# Mmut Methylmalonyl-CoA mutase, mitochondrial in Rattus norvegicus

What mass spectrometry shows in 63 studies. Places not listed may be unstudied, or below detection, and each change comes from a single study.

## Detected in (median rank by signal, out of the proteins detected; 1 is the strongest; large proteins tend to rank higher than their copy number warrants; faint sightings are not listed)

  heart left ventricle: no. 440 of 3300 (5 studies, 210 to 550)
  kidney: no. 680 of 5100 (3 studies, 680 to 900)
  liver: no. 630 of 3500 (9 studies, middle half 510 to 700)
  kidney tubules: no. 920 of 5900 (1 study)
  heart: no. 550 of 2100 (9 studies, middle half 450 to 640)
  submandibular gland: no. 830 of 4700 (1 study)
  neurointermediate lobe of pituitary: no. 1000 of 7000 (1 study)
  INS-1E cells: no. 1400 of 10000 (1 study)
  cerebellar white matter: no. 1000 of 4900 (1 study)
  cerebellum molecular layer: no. 1100 of 5100 (1 study)
  glomerulus: no. 1300 of 6200 (1 study)
  INS-1 cells: no. 1300 of 5000 (1 study)
  atrial cardiomyocytes: no. 1200 of 4400 (1 study)
  ovary: no. 940 of 2400 (1 study)
  skeletal muscle: no. 1200 of 3400 (1 study)
  hippocampus: no. 1400 of 4800 (7 studies, 1000 to 2800)
  frontal cortex: no. 1500 of 5800 (2 studies, 1300 to 1800)
  primary hepatocytes: no. 940 of 2200 (1 study)
  medial prefrontal cortex: no. 1500 of 4500 (1 study)
  prostate: no. 1500 of 3900 (1 study)
  medial amygdala: no. 1700 of 4500 (1 study)
  bone marrow mesenchymal stromal cells: no. 2200 of 7300 (1 study)
  neocortex: no. 1700 of 3300 (1 study)
  cortical neurons: no. 2000 of 4700 (1 study)
  NR8383 cells: no. 2300 of 6000 (1 study)
  cochlea: no. 1400 of 2000 (1 study)
  RCS cells: no. 2000 of 3400 (1 study)
  cardiomyocytes: no. 2000 of 3500 (2 studies)
  cerebral cortex: no. 2200 of 3900 (1 study)
  testis: no. 2600 of 5600 (1 study)
  lung: no. 3100 of 7600 (2 studies, 2900 to 3300)
  primitive heart tube: no. 3000 of 7100 (1 study)
  thymus: no. 2200 of 3800 (1 study)
  spinal cord: no. 3000 of 6700 (2 studies, 2600 to 3400)
  trigeminal ganglion: no. 2600 of 4800 (1 study)
  heart primordium: no. 3200 of 7200 (1 study)
  cultured neuronal cells: no. 3000 of 6300 (1 study)
  nucleus accumbens: no. 3000 of 5900 (2 studies, 1700 to 4200)

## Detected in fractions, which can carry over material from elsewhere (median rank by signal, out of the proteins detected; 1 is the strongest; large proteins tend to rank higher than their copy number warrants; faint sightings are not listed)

  heart, mitochondria: no. 190 of 790 (1 study)
  INS-1E cells, membranes: no. 750 of 9300 (1 study)
  right ventricle, mitochondria: no. 440 of 2500 (1 study)
  frontal cortex, synaptosomes: no. 1200 of 6700 (1 study)
  hippocampus, synaptoneurosomes: no. 870 of 3800 (1 study)
  INS-1E cells, nucleus: no. 2700 of 9300 (1 study)

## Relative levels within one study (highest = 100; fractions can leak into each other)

  kidney 100, skeletal muscle 35, testis 13, lung 10
  microvascular fragment spheroids 100, tumor cell spheroids 76, angiotumoroids 41
  fractions of INS-1E cells: membranes 100, whole 51, nucleus 19

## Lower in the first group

  angiotumoroids of primary rat breast tumor cells co-cultured with adipose-derived microvascular fragments in low-attachment culture vs spheroids of primary rat breast tumor cells grown in low-attachment culture | angiotumoroid (tumor cells plus microvascular fragments) vs tumor cell spheroid | 1.8-fold (n=4)
  angiotumoroids of primary rat breast tumor cells co-cultured with adipose-derived microvascular fragments in low-attachment culture vs spheroids of rat adipose-derived microvascular fragments grown in low-attachment culture | angiotumoroid (tumor cells plus microvascular fragments) vs microvascular fragment spheroid | 2.4-fold (n=4)
  heart tissue of rats | myocardial infarction vs sham operation, 15 days after operation | 1.5-fold (n=3)
  heart tissue of rats | 15 days vs day of myocardial infarction, untreated | 1.8-fold (n=3)

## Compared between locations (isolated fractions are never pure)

  Rattus norvegicus | brain vs liver | 2.9-fold lower (n=3)
  Rattus norvegicus | cardiac fibroblasts vs cardiomyocytes | 1.9-fold lower (n=3)
  Rattus norvegicus INS-1E cells | membrane fraction vs total lysate | 1.6-fold higher (n=3)
  Rattus norvegicus INS-1E cells | nucleus vs total lysate | 2.7-fold lower (n=3)
  Rattus norvegicus | tubules vs glomeruli, after ex vivo perifusion | 2.2-fold higher (n=3)
  Rattus norvegicus | lung vs kidney | 10-fold lower (n=4)
  Rattus norvegicus | leg muscle vs kidney | 2.6-fold lower (n=4)
  Rattus norvegicus | testis vs kidney | 7.4-fold lower (n=4)
  Rattus norvegicus | testis vs liver | 2.7-fold lower (n=3)